Title: H1-6 – Histone H1t in Rattus norvegicus

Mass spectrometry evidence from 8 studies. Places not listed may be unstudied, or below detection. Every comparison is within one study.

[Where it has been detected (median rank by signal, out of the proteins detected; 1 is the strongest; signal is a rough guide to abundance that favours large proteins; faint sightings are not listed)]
spermatocytes; rank 63 of 4300 (1 study)
spermatids; rank 95 of 4200 (1 study)
testis; rank 130 of 3000 (4 studies, 110 to 350)
Sertoli cells; rank 1400 of 4400 (1 study)
cerebral cortex; rank 1500 of 3900 (1 study)
heart primordium; rank 2000 of 7200 (1 study)
primitive heart tube; rank 3700 of 7100 (1 study)

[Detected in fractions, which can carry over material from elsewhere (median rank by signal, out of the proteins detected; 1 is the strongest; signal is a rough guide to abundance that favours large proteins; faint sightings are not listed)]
spermatids, manchette; rank 47 of 1700 (1 study)

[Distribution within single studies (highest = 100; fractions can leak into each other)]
testis 100

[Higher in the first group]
MCAO with 7 days reperfusion vs sham, in right cerebral cortex of adult rats: 2-fold (n=4)
MCAO with 14 days reperfusion vs sham, in right cerebral cortex of adult rats: 1.7-fold (n=4)

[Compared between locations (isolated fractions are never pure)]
testis vs liver, both fresh frozen, in Rattus norvegicus: quantified only in testis frozen (n=4)
testis vs kidney, in Rattus norvegicus: quantified only in testis (n=4)